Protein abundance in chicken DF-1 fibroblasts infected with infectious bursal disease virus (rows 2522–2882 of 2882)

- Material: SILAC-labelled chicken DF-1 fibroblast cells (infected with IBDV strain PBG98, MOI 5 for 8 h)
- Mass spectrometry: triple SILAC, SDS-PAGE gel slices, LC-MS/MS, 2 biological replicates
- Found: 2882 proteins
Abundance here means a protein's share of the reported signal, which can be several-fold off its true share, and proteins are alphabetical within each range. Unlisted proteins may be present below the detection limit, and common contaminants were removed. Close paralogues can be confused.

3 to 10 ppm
GDP-fucose protein O-fucosyltransferase 4 (FUT11); conserved oligomeric Golgi complex subunit 5 (NP_001186374.1); rab3 GTPase-activating protein non-catalytic subunit isoform X1 (XP_015139131.2); SH3 and PX domain-containing protein 2A isoform X8 (XP_015144209.1); retinoblastoma-binding protein 5 isoform X4 (XP_015154409.1); probable leucine--tRNA ligase, mitochondrial (XP_040552523.1); complex I intermediate-associated protein 30, mitochondrial isoform X2 (XP_046798617.1); nudC domain-containing protein 2 (XP_414494.6).

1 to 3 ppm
ADP-ribosylhydrolase ARH3 (ADPRS); AKT-interacting protein (AKTIP); Fructose-bisphosphate aldolase B (ALDOB); Anaphase-promoting complex subunit 5 (ANAPC5); MICOS complex subunit MIC27 (APOOL); Brain acid soluble protein 1 homolog (BASP1); Caspase-7 (CASP7); Parafibromin (CDC73); Cyclin-dependent kinase 9 (CDK9); Chromatin assembly factor 1 subunit B (CHAF1B); Serine/threonine-protein kinase Chk1 (CHEK1); Casein kinase I isoform epsilon (CSNK1E); Deoxycytidine kinase (DCK); DnaJ homolog subfamily B member 6 (DNAJB6); Dual serine/threonine and tyrosine protein kinase (DSTYK); Dymeclin (DYM); Fanconi anemia group I protein (FANCI); Neurocalcin-delta (NCALD); Nucleolar complex protein 4 homolog (NOC4L); small ribosomal subunit protein uS11m (NP_001005821.1); negative elongation factor B (NP_001006202.1); TGF-beta-activated kinase 1 and MAP3K7-binding protein 1 (NP_001006240.2); PEST proteolytic signal-containing nuclear protein (NP_001006253.2); calcium homeostasis endoplasmic reticulum protein (NP_001006341.2); plakophilin-4 (NP_001006529.2); phosphorylase b kinase regulatory subunit beta (NP_001007832.1); brain mitochondrial carrier protein 1 (NP_001012901.2); charged multivesicular body protein 1a (NP_001020611.1); pre-mRNA-splicing factor ATP-dependent RNA helicase PRP16 (NP_001025753.1); probable tRNA(His) guanylyltransferase (NP_001025787.2).
serine/threonine-protein kinase PLK1 (NP_001025810.2); renin receptor precursor (NP_001025972.3); protein AAR2 homolog (NP_001026015.2); ras-related protein Rab-22A (NP_001026038.1); transcriptional repressor protein YY1 (NP_001026381.2); RNA-binding protein 45 (NP_001026423.2); vacuolar protein sorting-associated protein 33B (NP_001026519.1); set1/Ash2 histone methyltransferase complex subunit ASH2 (NP_001026566.1); ribosome biogenesis protein BRX1 homolog (NP_001026620.2); lysosomal acid phosphatase precursor (NP_001026719.3); S-methyl-5-thioadenosine phosphorylase (NP_001026775.2); EF-hand domain-containing protein D1 (NP_001026943.1); 5-AMP-activated protein kinase subunit gamma-1 (NP_001029999.1); mitochondrial protein C2orf69 homolog precursor (NP_001034395.3); 18S rRNA (guanine-N(7))-methyltransferase (NP_001034421.2); cytochrome c oxidase assembly protein COX15 homolog (NP_001107598.1); mediator of RNA polymerase II transcription subunit 6 (NP_001152897.1); hydroxymethylglutaryl-CoA lyase, mitochondrial isoform 4 (NP_001185646.1); exocyst complex component 4 (NP_001186249.2); tumor necrosis factor receptor superfamily member 6 precursor (NP_001186416.2); RNA polymerase I-specific transcription initiation factor RRN3 (NP_001264085.1); intraflagellar transport protein 27 homolog isoform 2 (NP_001264310.1); PSME3-interacting protein (NP_001264470.1); cleavage and polyadenylation specificity factor subunit 4 (NP_001264480.1); small ribosomal subunit protein mS25 (NP_001264769.1); ELMO domain-containing protein 2 (NP_001264844.1); ras-related protein Rab-28 (NP_001264852.1); large ribosomal subunit protein bL20m (NP_001264971.1); mitochondrial pyruvate carrier 2 (NP_001265053.1); protein CASP (NP_001277130.1).
lysophospholipase D GDPD1 (NP_001305343.1); guanine nucleotide-exchange factor SEC12 (NP_001305952.2); RNA helicase aquarius (NP_001376438.2); sorting nexin-18 (NP_001376575.1); homeobox protein engrailed-1 (NP_001383927.1); serine/threonine-protein kinase D1 isoform 4 (NP_001384134.1); serine/threonine-protein phosphatase 2A 56 kDa regulatory subunit gamma isoform isoform 2 (NP_001384161.1); rho-related GTP-binding protein RhoJ isoform 3 (NP_001384178.1); Major histocompatibility complex class I antigen BF2 isoform 2 precursor (NP_001384221.1); A-kinase anchor protein 8-like (NP_001385108.1); Cytosolic 5'-nucleotidase 3A (NT5C3A); ORM1-like protein 2 (ORMDL2); Deubiquitinase OTUD6B (OTUD6B); Glutathione S-transferase 3 (P26697); N-fatty-acyl-amino acid synthase/hydrolase PM20D1 (PM20D1); Paired mesoderm homeobox protein 1 (PRRX1); Sulfhydryl oxidase 1 (QSOX1); Retinoblastoma-associated protein (RB1); Raftlin (RFTN1); Ribosomal protein S6 kinase alpha-5 (RPS6KA5); Protein strawberry notch homolog 1 (SBNO1); Tuftelin-interacting protein 11 (TFIP11); Transmembrane protein 41B (TMEM41B); Target of Myb1 membrane trafficking protein (TOM1); tRNA (guanine(10)-N(2))-methyltransferase TRMT11 (TRMT11); Twinkle mtDNA helicase (TWNK); E3 ubiquitin-protein ligase TRIM7 (XP_001231410.3); probable bifunctional dTTP/UTP pyrophosphatase/methyltransferase protein isoform X2 (XP_001231914.3); 39S ribosomal protein L27, mitochondrial (XP_001232140.1); endoplasmic reticulum aminopeptidase 1 (XP_001232418.2).
glucose 1,6-bisphosphate synthase isoform X1 (XP_001233129.2); desumoylating isopeptidase 1 (XP_001233783.1); sideroflexin-4 (XP_001234861.3); NADH dehydrogenase [ubiquinone] 1 alpha subcomplex assembly factor 4 isoform X1 (XP_003641061.1); ubiquitin conjugation factor E4 B isoform X5 (XP_003642559.1); protein phosphatase 1 regulatory subunit 3A (XP_004937598.2); cullin-4A isoform X2 (XP_004938591.1); dystonin isoform X40 (XP_004940518.2); leucine-rich repeat flightless-interacting protein 1 isoform X24 (XP_004942547.1); torsin-1A-interacting protein 2 isoform X1 (XP_004943272.2); DNA repair protein RAD50 isoform X1 (XP_004945072.2); protein Njmu-R1 isoform X3 (XP_004946237.2); peptidyl-prolyl cis-trans isomerase E (XP_004947925.1); phosphatidylserine decarboxylase proenzyme, mitochondrial isoform X4 (XP_015130924.1); histone deacetylase complex subunit SAP30 (XP_015132028.2); structural maintenance of chromosomes flexible hinge domain-containing protein 1 isoform X2 (XP_015133438.2); CD276 antigen isoform X1 (XP_015134309.2); mitotic-spindle organizing protein 2B (XP_015134588.2); conserved oligomeric Golgi complex subunit 4 isoform X1 (XP_015134623.2); actin-related protein 2/3 complex subunit 5-like protein isoform X1 (XP_015135338.1); conserved oligomeric Golgi complex subunit 1 isoform X1 (XP_015135382.2); prdX-deacylase domain 1 isoform X1 (XP_015138794.1); sec1 family domain-containing protein 2 isoform X2 (XP_015141010.1); E3 ubiquitin-protein ligase UBR1 isoform X2 (XP_015142585.1); exosome complex component CSL4 (XP_015144282.3); guanylate-binding protein 4 isoform X1 (XP_015148387.3); NADH dehydrogenase [ubiquinone] 1 alpha subcomplex assembly factor 3 isoform X1 (XP_015148806.2); RNA-binding protein EWS isoform X3 (XP_015150341.3); exocyst complex component 7 isoform X12 (XP_015150648.1); targeting protein for Xklp2 isoform X4 (XP_015151811.2).
sulfiredoxin-1 (XP_015151960.1); NFX1-type zinc finger-containing protein 1 isoform X1 (XP_015152165.2); exosome component 10 isoform X1 (XP_015152379.1); beta-1,3-galactosyltransferase 6 (XP_015152615.1); NLR family member X1 isoform X1 (XP_015153688.2); growth arrest and DNA damage-inducible proteins-interacting protein 1 isoform X1 (XP_015155689.3); regulator of telomere elongation helicase 1 isoform X8 (XP_024998210.2); ubiquitin-conjugating enzyme E2 Q1 (XP_024999232.1); dephospho-CoA kinase domain-containing protein isoform X3 (XP_024999866.3); UDP-glucuronic acid decarboxylase 1 isoform X3 (XP_025002423.1); probable arginine--tRNA ligase, mitochondrial isoform X2 (XP_025004526.2); ADP-ribosylation factor GTPase-activating protein 3 isoform X3 (XP_025004819.2); muskelin isoform X1 (XP_025004876.1); pantothenate kinase 2, mitochondrial isoform X2 (XP_025005627.1); pre-mRNA 3-end-processing factor FIP1 isoform X4 (XP_025005957.2); centromere-associated protein E isoform X3 (XP_025005961.2); zinc finger CCCH-type antiviral protein 1 isoform X9 (XP_025006725.2); vesicle transport through interaction with t-SNAREs homolog 1A isoform X6 (XP_025007415.2); polypeptide N-acetylgalactosaminyltransferase 4 (XP_025010406.1); 39S ribosomal protein L40, mitochondrial isoform X1 (XP_025011295.1); tyrosine--tRNA ligase, mitochondrial isoform X1 (XP_025011847.2); E3 ubiquitin-protein ligase ARIH2 isoform X2 (XP_040502188.1); nucleotide exchange factor SIL1 isoform X4 (XP_040503012.1); dual specificity mitogen-activated protein kinase kinase 4 isoform X8 (XP_040505551.1); regulatory-associated protein of mTOR isoform X6 (XP_040505763.1); gem-associated protein 4 isoform X1 (XP_040506041.1); aspartoacylase isoform X2 (XP_040506422.1); brefeldin A-inhibited guanine nucleotide-exchange protein 2 isoform X2 (XP_040506874.2); A-kinase anchor protein 8 isoform X6 (XP_040509858.1); methyl-CpG-binding domain protein 2-like (XP_040511599.1).
importin-11 isoform X2 (XP_040511725.1); uncharacterized protein LOC768709 (XP_040511850.1); nipped-B-like protein isoform X5 (XP_040512474.1); nucleolar protein 6 isoform X2 (XP_040512530.1); integrator complex subunit 5 (XP_040513001.1); medium-chain specific acyl-CoA dehydrogenase, mitochondrial isoform X1, partial (XP_040513239.1); vacuolar protein sorting-associated protein 28 homolog isoform X1 (XP_040552083.1); protein scribble homolog isoform X1 (XP_040552106.1); E3 ubiquitin-protein ligase UBR5 isoform X12 (XP_040552317.1); centrosomal protein of 170 kDa isoform X11 (XP_040553338.1); ras-related protein Rab-4A isoform X3 (XP_040553512.1); rho-related GTP-binding protein RhoG-like isoform X2 (XP_040554720.1); replication factor C subunit 1 isoform X4 (XP_040554954.1); N-acetylgalactosaminyltransferase 7 isoform X2 (XP_040555059.1); serine/threonine-protein kinase PAK 3 isoform X2 (XP_040556074.2); serine/threonine-protein phosphatase 6 regulatory subunit 3 isoform X7 (XP_040556810.1); serine/threonine-protein kinase MRCK beta isoform X10 (XP_040557229.1); actin filament-associated protein 1-like 2 isoform X18 (XP_040558944.1); pre-mRNA-splicing factor CWC22 homolog isoform X1 (XP_040559370.1); histamine N-methyltransferase isoform X2 (XP_040559429.1); DISP complex protein LRCH3 isoform X1 (XP_040561602.1); propionyl-CoA carboxylase alpha chain, mitochondrial isoform X9 (XP_040561969.1); tight junction protein ZO-1 isoform X2 (XP_040562761.1); piezo-type mechanosensitive ion channel component 1 isoform X4 (XP_040563209.1); transcription initiation factor IIB isoform X3 (XP_046754243.1); UBX domain-containing protein 7 isoform X3 (XP_046754494.1); E3 ubiquitin-protein ligase NEDD4 isoform X2 (XP_046755214.1); gigaxonin isoform X2 (XP_046755690.1); 5-nucleotidase domain-containing protein 2 isoform X3 (XP_046756155.1); RUN and FYVE domain-containing protein 1 isoform X3 (XP_046756355.1).
armadillo repeat protein deleted in velo-cardio-facial syndrome isoform X13 (XP_046757039.1); diablo homolog, mitochondrial isoform X5 (XP_046757220.1); protein unc-13 homolog D isoform X9 (XP_046758100.1); lysosomal protective protein isoform X1 (XP_046758845.1); SWI/SNF-related matrix-associated actin-dependent regulator of chromatin subfamily D member 2 isoform X2 (XP_046760341.1); unconventional myosin-IXb isoform X7 (XP_046760544.1); N-alpha-acetyltransferase 35, NatC auxiliary subunit isoform X1 (XP_046761423.1); serine/arginine repetitive matrix protein 2 (XP_046761990.1); peroxisomal membrane protein PMP34 isoform X3 (XP_046763748.1); ran-binding protein 9 isoform X1 (XP_046783534.1); thymidylate synthase (XP_046789634.1); calcineurin subunit B type 1 isoform X1 (XP_046794358.1); ubiquitin-conjugating enzyme E2 J1 isoform X1 (XP_046794380.1); serine hydrolase-like protein 2 isoform X2 (XP_046794750.1); required for meiotic nuclear division protein 1 homolog isoform X4 (XP_046794996.1); neuroblastoma-amplified sequence isoform X3 (XP_046795101.1); serine/threonine-protein kinase 38-like isoform X2 (XP_046795376.1); transcriptional regulator ATRX isoform X5 (XP_046796458.1); ADP-ribosylation factor-like protein 9 isoform X2 (XP_046796754.1); MAP7 domain-containing protein 3 isoform X1 (XP_046796986.1); myotubularin-related protein 1 isoform X13 (XP_046797098.1); calcium-binding protein 39-like isoform X3 (XP_046797646.1); trafficking protein particle complex subunit 6B isoform X1 (XP_046797723.1); cGMP-dependent protein kinase 1 isoform X3 (XP_046799132.1); protein PRRC2C isoform X28 (XP_046800324.1); tyrosine-protein phosphatase non-receptor type 12 isoform X3 (XP_046800938.1); isochorismatase domain-containing protein 1 (XP_413969.3); DCC-interacting protein 13-alpha (XP_414344.5); monoacylglycerol lipase ABHD6 isoform X2 (XP_414352.1); mitochondrial potassium channel (XP_414385.3).
mitochondrial carnitine/acylcarnitine carrier protein isoform X1 (XP_414400.2); cullin-associated NEDD8-dissociated protein 1 (XP_414452.3); vesicle transport protein SEC20 (XP_414533.3); TBC1 domain family member 9B isoform X2 (XP_414602.5); dynein axonemal assembly factor 5 (XP_414755.3); 28 kDa heat- and acid-stable phosphoprotein (XP_414797.1); tRNA (uracil-5-)-methyltransferase homolog A (XP_415080.3); vacuolar protein sorting-associated protein 33A (XP_415153.2); vesicle transport protein GOT1B (XP_416423.3); MIT domain-containing protein 1 isoform X1 (XP_416894.3); serine/threonine-protein kinase mTOR (XP_417614.3); AN1-type zinc finger protein 1 (XP_418311.3); GTP-binding protein 10 isoform X2 (XP_418645.5); GATOR complex protein MIOS (XP_418678.2); mammalian ependymin-related protein 1 isoform X1 (XP_418830.2); ribonuclease P protein subunit p40 (XP_418963.1); gamma-glutamyl hydrolase (XP_419226.5); 39S ribosomal protein L2, mitochondrial (XP_419327.4); cap-specific mRNA (nucleoside-2-O-)-methyltransferase 1 (XP_419486.3); equilibrative nucleoside transporter 1 (XP_419491.1); ERO1-like protein beta isoform X1 (XP_419554.4); ubiquinone biosynthesis O-methyltransferase, mitochondrial isoform X2 (XP_419824.3); U3 small nucleolar RNA-associated protein 14 homolog A isoform X1 (XP_420142.8); OCIA domain-containing protein 1 (XP_420717.3); probable tRNA (uracil-O(2)-)-methyltransferase (XP_420816.2); SNW domain-containing protein 1 (XP_421294.1); ferroptosis suppressor protein 1 (XP_421597.1); EEF1A lysine methyltransferase 2 isoform X1 (XP_421814.4); wiskott-Aldrich syndrome protein family member 2 (XP_424015.3); methyltransferase-like protein 7A (XP_424479.3).
THUMP domain-containing protein 1 (XP_424600.1); 5-nucleotidase domain-containing protein 3 (XP_425487.4); dnaJ homolog subfamily C member 11 (XP_425731.2).

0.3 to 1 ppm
Serine/threonine-protein phosphatase 6 regulatory ankyrin repeat subunit C (ANKRD52); Calretinin (CALB2); Cyclin-A2 (CCNA2); Cilia- and flagella-associated protein 20 (CFAP20); 2-(3-amino-3-carboxypropyl)histidine synthase subunit 2 (DPH2); Nondiscriminating glutamyl-tRNA synthetase EARS2, mitochondrial (EARS2); Glucose-induced degradation protein 8 homolog (GID8); Abasic site processing protein HMCES (HMCES); GTPase HRas (HRAS); Transcription factor JunD (JUND); Mediator of RNA polymerase II transcription subunit 24 (MED24); Unconventional myosin-VI (MYO6); Neurochondrin (NCDN); cleavage stimulation factor subunit 2 (NP_001006433.1); solute carrier family 25 member 32 (NP_001026677.2); activator of 90 kDa heat shock protein ATPase homolog 2 (NP_001186347.3); NAD-dependent protein deacetylase sirtuin-3, mitochondrial (NP_001186422.1); protein PALS1 (NP_001186634.1); neurogenic locus notch homolog protein 2 precursor (NP_001238962.2); H/ACA ribonucleoprotein complex subunit 2 (NP_001239073.1); transcription and mRNA export factor ENY2 (NP_001264362.1); ral GTPase-activating protein subunit alpha-1 isoform 5 (NP_001264383.1); axin interactor, dorsalization-associated protein (NP_001264469.1); ethylmalonyl-CoA decarboxylase isoform 3 precursor (NP_001292041.2).
rho GTPase-activating protein 31 (NP_001376376.2); tether containing UBX domain for GLUT4 (NP_001376453.1); oxidoreductase NAD-binding domain-containing protein 1 (NP_001382868.1); Protein phosphatase 1 regulatory subunit 12A (PPP1R12A); Protein-lysine N-trimethyltransferase SMYD5 (SMYD5); exocyst complex component 1 isoform X8 (XP_001232120.1); U3 small nucleolar RNA-associated protein 4 homolog isoform X1 (XP_001232920.3); vacuolar protein-sorting-associated protein 25 (XP_003642862.1); geranylgeranyl transferase type-1 subunit beta (XP_003643150.1); TELO2-interacting protein 2 (XP_004947633.3); ribosome biogenesis protein NOP53 isoform X1 (XP_015129286.2); RNA-binding protein Musashi homolog 1 isoform X1 (XP_015130889.1); probable E3 ubiquitin-protein ligase HERC3 isoform X2 (XP_015132092.3); glycine N-methyltransferase (XP_015139032.1); BTB/POZ domain-containing protein KCTD15 isoform X4 (XP_015147955.1); ras-related protein Rab-43 isoform X1 (XP_015148550.1); grpE protein homolog 2, mitochondrial (XP_015149188.3); myosin heavy chain, cardiac muscle isoform isoform X1 (XP_015151264.1); protein SOGA1 isoform X2 (XP_015152275.3); lysyl oxidase homolog 2 isoform X1 (XP_015152802.1); dnaJ homolog subfamily C member 8 (XP_015153067.1); ubiquitin-associated and SH3 domain-containing protein B (XP_015153661.1); FAD synthase isoform X2 (XP_015153994.2); RNA polymerase II-associated factor 1 homolog (XP_015155703.1).
single-strand selective monofunctional uracil DNA glycosylase (XP_015155839.2); glutaminyl-peptide cyclotransferase-like protein isoform X2 (XP_015158204.2); kinesin light chain 1 isoform X15 (XP_025006859.1); VPS35 endosomal protein-sorting factor-like isoform X5 (XP_025011137.1); myosin phosphatase Rho-interacting protein isoform X3 (XP_040503464.1); caspase recruitment domain-containing protein 8 isoform X2 (XP_040504146.1); matrix metalloproteinase-14-like isoform X1 (XP_040510931.1); nuclear pore complex protein Nup153 isoform X4 (XP_040545644.1); HEAT repeat-containing protein 5A isoform X3 (XP_040558098.1); A-kinase anchor protein 13 isoform X15 (XP_040562354.1); gamma-tubulin complex component 4 isoform X3 (XP_040562658.1); spermatogenesis-associated protein 5-like protein 1 (XP_040562696.1); C-terminal binding protein-like isoform X2 (XP_046756347.1); SRSF protein kinase 2 isoform X5 (XP_046757978.1); MIF4G domain-containing protein (XP_046758223.1); transmembrane protein 126A (XP_046758699.1); oxysterol-binding protein-related protein 2 isoform X1 (XP_046758819.1); calcium uptake protein 2, mitochondrial isoform X2 (XP_046758997.1); rac GTPase-activating protein 1 isoform X1 (XP_046760930.1); gasdermin-E isoform X4 (XP_046778870.1); inactive ubiquitin thioesterase OTULINL isoform X3 (XP_046782472.1); protein transport protein Sec61 subunit gamma isoform X2 (XP_046782589.1); upstream-binding protein 1 isoform X5 (XP_046794140.1); myotubularin isoform X5 (XP_046797099.1).
diphthine--ammonia ligase isoform X4 (XP_046797705.1); thioredoxin domain-containing protein 15 (XP_414627.5); thyroid receptor-interacting protein 11 (XP_421324.4); calmodulin-regulated spectrin-associated protein 2 isoform X4 (XP_422188.4); target of EGR1 protein 1 (XP_422434.2).

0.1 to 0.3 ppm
Integrator complex subunit 10 (INTS10); NADH dehydrogenase [ubiquinone] 1 alpha subcomplex subunit 12 (NP_001171687.2); enoyl-CoA hydratase domain-containing protein 3, mitochondrial (NP_001185581.2); small nuclear ribonucleoprotein G (NP_001289021.1); protein DOP1B (NP_001376328.2); acyl-CoA dehydrogenase family member 11 (NP_001383828.1); mitochondrial RNA pseudouridine synthase RPUSD4 isoform X1 (XP_001231937.3); TELO2-interacting protein 1 homolog (XP_001234099.4); regulator of G-protein signaling 14 (XP_015149334.2); probable ATP-dependent RNA helicase DDX52 isoform X1 (XP_015151280.2).
opioid growth factor receptor isoform X2 (XP_015152134.1); rho guanine nucleotide exchange factor 17 (XP_025002715.2); sorbin and SH3 domain-containing protein 1 isoform X38 (XP_025007629.1); ribokinase isoform X2 (XP_040554130.1); oxysterol-binding protein-related protein 1 isoform X8 (XP_046794184.1); probable global transcription activator SNF2L1 isoform X3 (XP_046796492.1); motile sperm domain-containing protein 2 isoform X1 (XP_046796670.1); inverted formin-2 isoform X4 (XP_046797899.1); protein-associating with the carboxyl-terminal domain of ezrin isoform X3 (XP_046800330.1); spindle and kinetochore-associated protein 2 (XP_415873.2).
palmitoyl-protein thioesterase ABHD10, mitochondrial isoform X2 (XP_416633.4); ADP-ribosylation factor-related protein 1 (XP_417433.2); alpha-galactosidase A (XP_420183.3).

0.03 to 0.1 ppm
Mitochondrial fission regulator 1 (MTFR1); cytoskeleton-associated protein 2 (NP_001006274.2); RAD50-interacting protein 1 (NP_001265046.1); CD2-associated protein (NP_001305332.2); PAX3- and PAX7-binding protein 1 isoform X2 (XP_040502910.1); NADH dehydrogenase (ubiquinone) complex I, assembly factor 6 isoform X2 (XP_040551829.1); serine/threonine-protein kinase tousled-like 2 isoform X10 (XP_046760354.1); hsp90 co-chaperone Cdc37-like 1 isoform X2 (XP_424174.4).

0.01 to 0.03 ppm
Hydroxysteroid 11-beta-dehydrogenase 1-like protein (HSD11B1L); mitochondrial mRNA pseudouridine synthase TRUB2 (XP_015135050.1).